## KONJAC 2 (At2g04650) in Arabidopsis thaliana

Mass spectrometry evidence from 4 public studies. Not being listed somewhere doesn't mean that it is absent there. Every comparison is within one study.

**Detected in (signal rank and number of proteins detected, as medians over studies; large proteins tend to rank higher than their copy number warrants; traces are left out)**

• root [no. 3400 of 7100 (2 studies, 2900 to 3900)]

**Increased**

• whole seedlings of Arabidopsis thaliana Col-0 grown 3 days in the dark | 72 h white light vs 0 h (etiolated) | 1.7-fold (n=3)
• Arabidopsis thaliana Col-0 plants | nitrogen starvation vs control with nitrogen | 2-fold (n=4)
• Arabidopsis thaliana plants | nitrogen starvation vs control with nitrogen, in atg5 knockout | 2.1-fold (n=4)
• Arabidopsis thaliana plants | nitrogen starvation vs control with nitrogen, in atg7 knockout | 1.9-fold (n=4)
• Arabidopsis thaliana plants | nitrogen starvation vs control with nitrogen, in atg8 nine-gene mutant | 2-fold (n=4)